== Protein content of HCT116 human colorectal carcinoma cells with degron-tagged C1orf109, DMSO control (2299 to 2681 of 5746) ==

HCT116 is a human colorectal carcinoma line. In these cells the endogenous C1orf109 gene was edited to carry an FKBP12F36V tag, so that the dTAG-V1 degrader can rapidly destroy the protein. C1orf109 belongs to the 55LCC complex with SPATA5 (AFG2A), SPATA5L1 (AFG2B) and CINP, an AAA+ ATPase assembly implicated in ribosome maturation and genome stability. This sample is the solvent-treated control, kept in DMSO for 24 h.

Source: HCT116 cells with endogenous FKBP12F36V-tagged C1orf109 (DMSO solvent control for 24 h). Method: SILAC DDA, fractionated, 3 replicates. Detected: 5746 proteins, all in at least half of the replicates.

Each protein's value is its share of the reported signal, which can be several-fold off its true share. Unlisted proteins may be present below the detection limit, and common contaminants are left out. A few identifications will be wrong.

DNMBP: 35 ppm; PAIP1: 35 ppm; CELF1: 35 ppm; DIDO1: 35 ppm; DPYSL3: 35 ppm; TOR1AIP2: 35 ppm; WTAP: 35 ppm; FTO: 35 ppm; NAB2: 35 ppm; RINT1: 35 ppm; RECQL: 35 ppm; LAMTOR1: 35 ppm.
CPSF2: 34 ppm; HAT1: 34 ppm; SETD3: 34 ppm; ATP6V0A1: 34 ppm; ARHGEF7: 34 ppm; PGRMC2: 34 ppm; BRD4: 34 ppm; FAF1: 34 ppm; WASF2: 34 ppm; RCN2: 34 ppm; CCNT1: 34 ppm; PALS2: 34 ppm.
SCO2: 34 ppm; NELFE: 34 ppm; INF2: 34 ppm; DST: 34 ppm; CD276: 34 ppm; GNAS: 34 ppm; LZTFL1: 34 ppm; VPS4A: 34 ppm; RMDN3: 34 ppm; AGL: 34 ppm; MRPL24: 34 ppm; MSH2: 34 ppm.
GRWD1: 34 ppm; PELO: 34 ppm; PNPLA6: 33 ppm; WDR18: 33 ppm; MTUS1: 33 ppm; TRMT112: 33 ppm; ZNF593: 33 ppm; ATXN10: 33 ppm; FAM114A1: 33 ppm; MRPS24: 33 ppm, seen in 2 of 3; PRKACA/PRKACB: 33 ppm; RAB3GAP2: 33 ppm.
DDRGK1: 33 ppm; NDUFB6: 33 ppm; RFC3: 33 ppm; SH3GLB2: 33 ppm; MARK2: 33 ppm; PBXIP1: 33 ppm; PAM16: 33 ppm; PLCD3: 33 ppm; CUL5: 33 ppm; SLMAP: 33 ppm; PARVA: 33 ppm; SH3PXD2B: 33 ppm.
GYG1: 33 ppm; CPSF3: 33 ppm; OXSM: 33 ppm; PBK: 33 ppm; USP11: 33 ppm; AP2A2: 33 ppm; PPP1R8: 33 ppm; SLC25A13: 33 ppm; PKN2: 33 ppm; TMCO1: 33 ppm; MRPS14: 32 ppm; MFF: 32 ppm.
HARS2: 32 ppm; FTL: 32 ppm; GMPPB: 32 ppm; RPL37A: 32 ppm; ENPP4: 32 ppm; TJP2: 32 ppm; S100A2: 32 ppm; ACAA2: 32 ppm; BID: 32 ppm; NMD3: 32 ppm; CPS1: 32 ppm; ENOPH1: 32 ppm.
MRPL30: 32 ppm, seen in 2 of 3; CHCHD6: 32 ppm; BNIP1: 32 ppm; ATP6V0D1: 32 ppm; PURA: 32 ppm; LCMT1: 32 ppm; IFT27: 32 ppm; DDB2: 32 ppm; LYRM7: 32 ppm; UBE2D3: 32 ppm, seen in 2 of 3; DPP7: 32 ppm; DCAF7: 32 ppm.
SUMF2: 32 ppm; CTSC: 32 ppm; DCUN1D5: 32 ppm; GTF3C1: 32 ppm; DYNLRB1/DYNLRB2: 32 ppm; POLR1E: 32 ppm; DNAJC13: 32 ppm; JUNB: 32 ppm; XRCC1: 32 ppm; MPRIP: 32 ppm; SBDS: 32 ppm; PPIE: 32 ppm.
PLAA: 31 ppm; REXO2: 31 ppm; ERAL1: 31 ppm, seen in 2 of 3; PDPR: 31 ppm; LHPP: 31 ppm; TIMM8B: 31 ppm; IMPDH1: 31 ppm; UFM1: 31 ppm; USP24: 31 ppm; SETD7: 31 ppm; CTSA: 31 ppm; UBL4A: 31 ppm.
CMAS: 31 ppm; UBL5: 31 ppm; MAD1L1: 31 ppm; FLOT2: 31 ppm; SP100: 31 ppm; NOC4L: 31 ppm; ACSL1: 31 ppm; SEPTIN8: 31 ppm; LYPLA1: 31 ppm; CARMIL1: 31 ppm; HSF1: 31 ppm; GCC2: 31 ppm.
GLB1: 31 ppm; FAM98A: 31 ppm; ARFGAP2: 31 ppm; CAVIN3: 31 ppm; EXOSC6: 31 ppm; CMTM7: 31 ppm, seen in 2 of 3; TRMT1L: 31 ppm; ERRFI1: 31 ppm; CSPG4: 31 ppm; UBLCP1: 31 ppm; SEC62: 31 ppm; SDF2L1: 31 ppm.
DYNC1LI2: 31 ppm; PDS5B: 31 ppm; MECP2: 31 ppm; NAA25: 31 ppm; SUN2: 31 ppm; BCL2L1: 30 ppm; WNK1: 30 ppm; ARF5: 30 ppm; DNAJC19: 30 ppm; NOL11: 30 ppm; CD2BP2: 30 ppm; SULT2B1: 30 ppm.
HMGCS1: 30 ppm; UBR5: 30 ppm; NENF: 30 ppm, seen in 2 of 3; POGZ: 30 ppm; PLOD3: 30 ppm; LCLAT1: 30 ppm; RAD21: 30 ppm; SNX27: 30 ppm; CIRBP: 30 ppm; PLCD1: 30 ppm; EXOSC2: 30 ppm; STRN: 30 ppm.
ARHGEF16: 30 ppm; ENDOD1: 30 ppm; PSME4: 30 ppm; CLASP1: 30 ppm; MSLN: 30 ppm; LUC7L: 30 ppm; SEC11A: 30 ppm; GOLM2: 30 ppm; XAB2: 30 ppm; PPP4R2: 30 ppm; CIAO2B: 30 ppm; FMR1: 30 ppm.
LAMTOR5: 30 ppm; RDH14: 30 ppm; PDCL3: 29 ppm; EXOSC5: 29 ppm, seen in 2 of 3; LEO1: 29 ppm; XPO7: 29 ppm; GTF2E2: 29 ppm; CDK12: 29 ppm; UTP3: 29 ppm; TMA16: 29 ppm; MRPL57: 29 ppm, seen in 2 of 3; SYAP1: 29 ppm.
MGST3: 29 ppm, seen in 2 of 3; FKBP9: 29 ppm; MAGED2: 29 ppm; OCLN: 29 ppm; KPNA6: 29 ppm; GRIPAP1: 29 ppm; DNAJC10: 29 ppm; YES1: 29 ppm; PPP4R3A: 29 ppm; AMPD2: 29 ppm; NDRG3: 29 ppm; EMC2: 29 ppm.
SPECC1L: 29 ppm; SRGAP2: 29 ppm; MRPS33: 29 ppm; MRPL18: 29 ppm; AP3M1: 29 ppm; SLC35E1: 29 ppm; CHMP4B: 29 ppm; RABGGTA: 29 ppm; MYCBP: 29 ppm; SRBD1: 29 ppm; PRPS1: 29 ppm; PRKRA: 29 ppm.
CFL2: 28 ppm; TMEM63B: 28 ppm; RAB5A: 28 ppm; TIMM10: 28 ppm; LAMTOR4: 28 ppm, seen in 2 of 3; ABCC2: 28 ppm; DNAJC5: 28 ppm; CYBA: 28 ppm, seen in 2 of 3; TBC1D5: 28 ppm; SPCS3: 28 ppm; HDAC2: 28 ppm; PTPN6: 28 ppm.
CSNK1D: 28 ppm; ARIH1: 28 ppm; MMUT: 28 ppm; HACD3: 28 ppm; ZC3H4: 28 ppm; ZFAND1: 28 ppm; PLD3: 28 ppm; PPFIA3: 28 ppm; FBXO22: 28 ppm; NDUFB5: 28 ppm; DDI2: 28 ppm; THOC7: 28 ppm.
RHOF: 28 ppm; STAT3: 28 ppm; UROD: 28 ppm, seen in 2 of 3; NCBP3: 28 ppm; RBM6: 28 ppm; GGA1: 28 ppm; DCP1A: 28 ppm; LPCAT1: 28 ppm; PAWR: 28 ppm; GTF2A1: 28 ppm; NUP58: 28 ppm; PBDC1: 28 ppm.
LYN: 28 ppm; OSTC: 28 ppm, seen in 2 of 3; SNX9: 28 ppm; LARS2: 28 ppm; L2HGDH: 28 ppm; MAGT1: 28 ppm; COG3: 28 ppm; GPATCH4: 28 ppm; PPP3R1: 28 ppm; HSD17B11: 28 ppm; TMEM205: 28 ppm; XRCC4: 28 ppm.
RACGAP1: 28 ppm; ADISSP: 28 ppm; SMARCB1: 27 ppm; MFAP1: 27 ppm; RBX1: 27 ppm, seen in 2 of 3; CHMP1B: 27 ppm; LSM14A: 27 ppm; LGMN: 27 ppm, seen in 2 of 3; TIPRL: 27 ppm; TXLNG: 27 ppm; CASP7: 27 ppm; ARFIP2: 27 ppm.
HSPA14: 27 ppm; MCTS1: 27 ppm; MRPL2: 27 ppm; STK3: 27 ppm; SCAF11: 27 ppm; CWF19L1: 27 ppm; TACC1: 27 ppm; SYPL1: 27 ppm; UBXN4: 27 ppm; AHNAK2: 27 ppm; GDAP1: 27 ppm; TRMT5: 27 ppm.
KITLG: 27 ppm; CLIP1: 27 ppm; PTBP3: 27 ppm, seen in 2 of 3; DHX38: 27 ppm; SCAF8: 27 ppm; KLK6: 27 ppm; CEP170: 27 ppm; CDA: 27 ppm; ZNRD2: 27 ppm; GOSR1: 27 ppm; CCDC12: 27 ppm; AQR: 27 ppm.
ERLIN1: 27 ppm; KIF3B: 27 ppm; LAMB1: 27 ppm; KIFC1: 27 ppm; RPP30: 27 ppm; UBE2H: 27 ppm; CTDP1: 27 ppm; STX18: 27 ppm; WAPL: 27 ppm; RIDA: 27 ppm; LSS: 27 ppm; TMEM165: 27 ppm.
KIF23: 27 ppm; GEMIN4: 27 ppm; TEX10: 27 ppm; NCSTN: 26 ppm; MRPS18B: 26 ppm; RBM22: 26 ppm; SMC4: 26 ppm; GLRX5: 26 ppm; PHC2: 26 ppm; PTGR1: 26 ppm; NDUFB1: 26 ppm; DCUN1D1: 26 ppm.
RAB13: 26 ppm; PDCD4: 26 ppm; PINX1: 26 ppm; TUBA1C: 26 ppm; PFKFB2: 26 ppm, seen in 2 of 3; NDUFB3: 26 ppm; SH2D4A: 26 ppm; STRBP: 26 ppm; SNAPIN: 26 ppm; SCYL1: 26 ppm; UBFD1: 26 ppm; TFB1M: 26 ppm.
PTGR2: 26 ppm; LYPLAL1: 26 ppm; NIT1: 26 ppm; STX16: 26 ppm; GNA11: 26 ppm; PRCC: 26 ppm; ABLIM1: 26 ppm; TMED7: 26 ppm; FKBP15: 26 ppm; GNG10: 26 ppm, seen in 2 of 3; TACO1: 26 ppm; MCCC2: 25 ppm.
RAB5B: 25 ppm; TMEM126A: 25 ppm; NT5E: 25 ppm; RRAS2: 25 ppm; OSBPL9: 25 ppm; MTIF2: 25 ppm; MRPL3: 25 ppm; ADD3: 25 ppm; RPRD2: 25 ppm; DRAP1: 25 ppm; SKIC8: 25 ppm; GAMT: 25 ppm.
ACOX1: 25 ppm; CERS2: 25 ppm; GTF2E1: 25 ppm, seen in 2 of 3; CMC1: 25 ppm; AAAS: 25 ppm; NLRP2: 25 ppm; TTN: 25 ppm; CCND1: 25 ppm; VPS28: 25 ppm; MTX1: 25 ppm; EXOC7: 25 ppm; BIRC6: 25 ppm.
EPS15: 25 ppm; H0YC42 (Tumor protein D52): 25 ppm; ARHGAP29: 25 ppm; UBAP2: 25 ppm; NFIC: 25 ppm; TLN2: 25 ppm; SLC39A14: 25 ppm; TP53I3: 25 ppm; SCARB2: 25 ppm; MAL2: 25 ppm, seen in 2 of 3; BRI3BP: 25 ppm, seen in 2 of 3.